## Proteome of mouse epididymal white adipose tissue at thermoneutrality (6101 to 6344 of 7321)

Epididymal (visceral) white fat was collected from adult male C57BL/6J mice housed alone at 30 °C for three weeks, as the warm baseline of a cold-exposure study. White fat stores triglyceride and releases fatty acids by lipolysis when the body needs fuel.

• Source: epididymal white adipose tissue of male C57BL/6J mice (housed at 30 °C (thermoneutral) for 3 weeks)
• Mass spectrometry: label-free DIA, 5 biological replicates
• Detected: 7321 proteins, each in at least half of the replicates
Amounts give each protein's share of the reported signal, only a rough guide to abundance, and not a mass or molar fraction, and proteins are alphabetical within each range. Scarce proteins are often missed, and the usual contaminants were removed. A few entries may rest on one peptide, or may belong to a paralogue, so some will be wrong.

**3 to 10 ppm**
• Alanine--tRNA ligase, mitochondrial (Aars2)
• Peroxisomal acyl-coenzyme A oxidase 2 (Acox2)
• Disintegrin and metalloproteinase domain-containing protein 9 (Adam9)
• Arf-GAP with dual PH domain-containing protein 2 (Adap2)
• Adenylate kinase 4, mitochondrial (Ak4)
• Adenylate kinase isoenzyme 6 (Ak6)
• A-kinase anchor protein 10, mitochondrial (Akap10)
• Probable imidazolonepropionase (Amdhd1)
• Ankyrin repeat domain-containing protein 27 (Ankrd27)
• tRNA endonuclease ANKZF1 (Ankzf1)
• Arf-GAP with Rho-GAP domain, ANK repeat and PH domain-containing protein 3 (Arap3)
• Arfaptin-2 (Arfip2)
• Rho GTPase-activating protein 27 (Arhgap27)
• Phospholipid-transporting ATPase IA (Atp8a1)
• Bifunctional apoptosis regulator (Bfar)
• Baculoviral IAP repeat-containing protein 2 (Birc2)
• BLOC-1-related complex subunit 7 (Borcs7)
• Serine/threonine-protein kinase B-raf (Braf)
• B box and SPRY domain-containing protein (Bspry)
• Bystin (Bysl)
• C3a anaphylatoxin chemotactic receptor (C3ar1)
• Coiled-coil domain-containing protein 9 (Ccdc9)
• Coiled-coil domain-containing protein 97 (Ccdc97)
• Leukocyte antigen CD37 (Cd37)
• Hsp90 co-chaperone Cdc37-like 1 (Cdc37l1)
• Cadherin-1 (Cdh1)
• Cyclin-dependent kinase 17 (Cdk17)
• CCAAT/enhancer-binding protein zeta (Cebpz)
• Cell surface hyaluronidase (Cemip2)
• Cilia- and flagella-associated protein 418 (Cfap418)
• Putative glutathione-specific gamma-glutamylcyclotransferase 2 (Chac2)
• Charged multivesicular body protein 6 (Chmp6)
• Carbohydrate sulfotransferase 14 (Chst14)
• C-type lectin domain family 1 member A (Clec1a)
• Cytidine monophosphate-N-acetylneuraminic acid hydroxylase (Cmah)
• Cardiomyopathy-associated protein 5 (Cmya5)
• Cytochrome c oxidase assembly protein COX14 (Cox14)
• Cytochrome c oxidase assembly protein COX19 (Cox19)
• Cytoplasmic polyadenylation element-binding protein 3 (Cpeb3/Cpeb2)
• Carboxypeptidase M (Cpm)
• CST complex subunit CTC1 (Ctc1)
• Cullin-7 (Cul7)
• Lysosomal membrane ascorbate-dependent ferrireductase CYB561A3 (Cyb561a3)
• Cytochrome P450 1A2 (Cyp1a2)
• Leukotriene-B4 omega-hydroxylase 3 (Cyp4f14)
• Cytochrome P450 7B1 (Cyp7b1)
• Cytohesin-4 (Cyth4)
• Death-associated protein kinase 3 (Dapk3)
• Deoxycytidine kinase (Dck)
• Aromatic-L-amino-acid decarboxylase (Ddc)
• DDRGK domain-containing protein 1 (Ddrgk1)
• Diacylglycerol kinase epsilon (Dgke)
• Diacylglycerol kinase iota (Dgki/Dgkz)
• 2-(3-amino-3-carboxypropyl)histidine synthase subunit 2 (Dph2)
• Desmoglein-2 (Dsg2)
• Desmoglein-3 (Dsg3)
• Dual specificity tyrosine-phosphorylation-regulated kinase 1A (Dyrk1a)
• Endothelial cell-specific chemotaxis regulator (Ecscr)
• Endothelin-1 receptor (Ednra)
• Protein EFR3 homolog B (Efr3b/Efr3a)
• Elongator complex protein 4 (Elp4)
• Band 4.1-like protein 5 (Epb41l5)
• Envoplakin (Evpl)
• Protein phosphatase EYA3 (Eya3)
• Protein FAM168A (Fam168a)
• FAST kinase domain-containing protein 2, mitochondrial (Fastkd2)
• F-box/SPRY domain-containing protein 1 (Fbxo45)
• Tyrosine-protein kinase Fes/Fps (Fes/Fer)
• Friend virus susceptibility protein 1 (Fv1)
• GA-binding protein subunit beta-2 (Gabpb2)
• Gigaxonin (Gan)
• Hexokinase-4 (Gck)
• Gem-associated protein 2 (Gemin2)
• ADP-ribosylation factor-binding protein GGA3 (Gga3)
• GTPase IMAP family member 1 (Gimap1)
• Glycosyltransferase 8 domain-containing protein 1 (Glt8d1)
• Glycosyltransferase 8 domain-containing protein 2 (Glt8d2)
• Guanine nucleotide-binding protein-like 3 (Gnl3)
• Golgin subfamily A member 1 (Golga1)
• Golgi reassembly-stacking protein 1 (Gorasp1)
• Glycerophosphocholine phosphodiesterase GPCPD1 (Gpcpd1)
• GRB2-related adapter protein (Grap)
• Growth factor receptor-bound protein 10 (Grb10)
• Growth hormone-regulated TBC protein 1 (Grtp1)
• GSK3B-interacting protein (Gskip)
• 5-taurinomethyluridine-[tRNA] synthase subunit GTPB3, mitochondrial (Gtpbp3)
• E3 ubiquitin-protein ligase HACE1 (Hace1)
• Histone deacetylase 4 (Hdac4)
• Huntingtin-interacting protein 1-related protein (Hip1r)
• High mobility group nucleosome-binding domain-containing protein 3 (Hmgn3)
• Heat shock protein beta-7 (Hspb7)
• Interferon-activable protein 203 (Ifi203/Ifi204/Pyhin1)
• Intraflagellar transport protein 122 homolog (Ift122)
• Intraflagellar transport protein 140 homolog (Ift140)
• Intraflagellar transport protein 46 homolog (Ift46)
• Inositol polyphosphate-4-phosphatase type I A (Inpp4a)
• Insulin-like 3 (Insl3)
• Integrator complex subunit 8 (Ints8)
• Interleukin-1 receptor-associated kinase 3 (Irak3)
• Interferon regulatory factor 2-binding protein 1 (Irf2bp1)
• Protein ITPRID2 (Itprid2)
• Bifunctional peptidase and (3S)-lysyl hydroxylase Jmjd7 (Jmjd7)
• Histone acetyltransferase KAT7 (Kat7)
• Lysine-specific demethylase 3B (Kdm3b)
• Uncharacterized protein KIAA2013 (Kiaa2013)
• Neural cell adhesion molecule L1 (L1cam)
• La-related protein 4B (Larp4b)
• Lipoyl synthase, mitochondrial (Lias)
• Lysophosphatidylcholine acyltransferase 2 (Lpcat2)
• LysM and putative peptidoglycan-binding domain-containing protein 2 (Lysmd2)
• Protein MAK16 homolog (Mak16)
• Dual specificity mitogen-activated protein kinase kinase 5 (Map2k5)
• C-Jun-amino-terminal kinase-interacting protein 3 (Mapk8ip3)
• Germinal-center associated nuclear protein (Mcm3ap)
• DNA replication licensing factor MCM4 (Mcm4)
• DNA replication licensing factor MCM7 (Mcm7)
• Mediator of RNA polymerase II transcription subunit 11 (Med11)
• Mediator of RNA polymerase II transcription subunit 15 (Med15)
• Mediator of RNA polymerase II transcription subunit 30 (Med30)
• Menin (Men1)
• eEF1A lysine and N-terminal methyltransferase (Mettl13)
• Calcium uptake protein 1, mitochondrial (Micu1)
• Mitochondrial dynamics protein MID51 (Mief1)
• M-phase phosphoprotein 6 (Mphosph6)
• Large ribosomal subunit protein bL27m (Mrpl27)
• Large ribosomal subunit protein uL29m (Mrpl47)
• Small ribosomal subunit protein uS12m (Mrps12)
• Small ribosomal subunit protein bS18m (Mrps18c)
• Ribosome-recycling factor, mitochondrial (Mrrf)
• DNA mismatch repair protein Msh6 (Msh6)
• Methylsterol monooxygenase 1 (Msmo1)
• Metastasis-associated protein MTA3 (Mta3/Mta2)
• Myotubularin-related protein 12 (Mtmr12)
• Neurobeachin-like protein 2 (Nbeal2)
• Neutrophil cytosol factor 1 (Ncf1)
• Nuclear distribution protein nudE-like 1 (Ndel1)
• Arginine-hydroxylase NDUFAF5, mitochondrial (Ndufaf5)
• MKI67 FHA domain-interacting nucleolar phosphoprotein (Nifk)
• Ninjurin-1 (Ninj1)
• RNA-binding protein NOB1 (Nob1)
• Nocturnin (Noct)
• Polynucleotide 5'-hydroxyl-kinase NOL9 (Nol9)
• Nitric oxide synthase 1 (Nos1)
• RNA-binding protein Nova-2 (Nova2/Nova1)
• 5-cytosine rRNA methyltransferase NSUN4 (Nsun4)
• Ig kappa chain V-II region 2S1.3 (P01629)
• Ig heavy chain V-III region HPC76 (P01804)
• Phosphoprotein associated with glycosphingolipid-enriched microdomains 1 (Pag1)
• Progestin and adipoQ receptor family member 4 (Paqr4)
• Pre-B-cell leukemia transcription factor-interacting protein 1 (Pbxip1)
• Calmodulin regulator protein PCP4 (Pcp4)
• Peptide deformylase, mitochondrial (Pdf)
• Platelet endothelial aggregation receptor 1 (Pear1)
• Pescadillo homolog (Pes1)
• Peroxisomal biogenesis factor 39 (Pex39)
• PHD finger protein 11 (Phf11)
• Phosphatidylinositol 4-phosphate 5-kinase type-1 gamma (Pip5k1c)
• 1-phosphatidylinositol 4,5-bisphosphate phosphodiesterase delta-3 (Plcd3)
• PI-PLC X domain-containing protein 3 (Plcxd3)
• Phospholipase D1 (Pld1)
• Protein-serine O-palmitoleoyltransferase porcupine (Porcn)
• Mitochondrial ribonuclease P catalytic subunit (Prorp)
• Pentatricopeptide repeat-containing protein 2, mitochondrial (Ptcd2)
• Prostaglandin E2 receptor EP3 subtype (Ptger3)
• Tyrosine-protein phosphatase non-receptor type 4 (Ptpn4)
• Receptor-type tyrosine-protein phosphatase epsilon (Ptpre)
• Pyrin and HIN domain-containing protein 1 (Pyhin1)
• RNA-binding protein 38 (Rbm38)
• RING finger and CHY zinc finger domain-containing protein 1 (Rchy1)
• Ral guanine nucleotide dissociation stimulator-like 2 (Rgl2)
• RAB6A-GEF complex partner protein 2 (Rgp1)
• Serine/threonine-protein kinase RIO3 (Riok3)
• E3 ubiquitin-protein ligase RNF25 (Rnf25)
• Ribosome production factor 2 homolog (Rpf2)
• Ribosomal protein eL22-like 1 (Rpl22l1)
• Ribosomal protein S6 kinase delta-1 (Rps6kc1)
• SAM and SH3 domain-containing protein 1 (Sash1)
• SAM and SH3 domain-containing protein 3 (Sash3)
• Syndecan-2 (Sdc2)
• Selenoprotein W (Selenow)
• P-selectin (Selp)
• Semaphorin-7A (Sema7a)
• Sentrin-specific protease 7 (Senp7)
• Secretion-regulating guanine nucleotide exchange factor (Sergef)
• Histone-lysine N-methyltransferase SETDB1 (Setdb1)
• SH3 domain-binding glutamic acid-rich protein (Sh3bgr)
• SH3 domain-binding protein 5-like (Sh3bp5l)
• Serine/threonine-protein kinase SIK3 (Sik3)
• Natural resistance-associated macrophage protein 2 (Slc11a2)
• Mitochondrial glutathione transporter SLC25A40 (Slc25a40)
• Sulfate transporter (Slc26a2)
• Long-chain fatty acid transport protein 5 (Slc27a5)
• UDP-galactose translocator (Slc35a2)
• UDP-N-acetylglucosamine transporter (Slc35a3)
• Asc-type amino acid transporter 1 (Slc7a10)
• Structural maintenance of chromosomes protein 4 (Smc4)
• Survival of motor neuron-related-splicing factor 30 (Smndc1)
• Sorting nexin-33 (Snx33)
• Spastin (Spast)
• Spatacsin (Spg11)
• CMP-N-acetylneuraminate-beta-galactosamide-alpha-2,3-sialyltransferase 1 (St3gal1)
• Serine/threonine-protein kinase 17B (Stk17b)
• Stonin-1 (Ston1)
• Syntaxin-3 (Stx3)
• Extracellular sulfatase Sulf-2 (Sulf2)
• Surfeit locus protein 6 (Surf6)
• Transcription initiation factor TFIID subunit 10 (Taf10)
• Transcription initiation factor TFIID subunit 9B (Taf9b)
• TRAF family member-associated NF-kappa-B activator (Tank)
• T-complex protein 11-like protein 1 (Tcp11l1)
• Transcription elongation factor, mitochondrial (Tefm)
• Dimethyladenosine transferase 1, mitochondrial (Tfb1m)
• TGF-beta receptor type-1 (Tgfbr1)
• TGF-beta receptor type-2 (Tgfbr2)
• THAP domain-containing protein 11 (Thap11)
• Protein THEM6 (Them6)
• Tight junction-associated protein 1 (Tjap1)
• Transmembrane protein 176B (Tmem176b)
• Transmembrane protein 209 (Tmem209)
• Transmembrane protein 223 (Tmem223)
• Transmembrane protein 234 (Tmem234)
• Transmembrane protein 41A (Tmem41a)
• Transmembrane protein 50B (Tmem50b)
• Pre-rRNA-processing protein TSR1 homolog (Tsr1)
• Tetratricopeptide repeat protein 39B (Ttc39b)
• Tumor suppressor candidate 2 (Tusc2)
• U3 small nucleolar RNA-associated protein 15 homolog (Utp15)
• Protein UXT (Uxt)
• Vacuolar ATPase assembly protein VMA22 (Vma22)
• Vacuolar protein sorting-associated protein 37B (Vps37b)
• Vacuolar protein sorting-associated protein 37C (Vps37c)
• WASH complex subunit 1 (Washc1)
• GATOR2 complex protein WDR24 (Wdr24)
• pre-mRNA 3' end processing protein WDR33 (Wdr33)
• ATPase WRNIP1 (Wrnip1)
• Protein zer-1 homolog (Zer1)
• AN1-type zinc finger protein 2B (Zfand2b)
• mRNA decay activator protein ZFP36L1 (Zfp36l1)
• Zinc finger TRAF-type-containing protein 1 (Zftraf1)
• Zinc finger protein 512 (Znf512)
• Zinc finger protein 592 (Znf592)
• E3 ubiquitin-protein ligase ZNF598 (Znf598)
• Zinc finger protein 706 (Znf706)
• Zinc finger SWIM domain-containing protein 8 (Zswim8)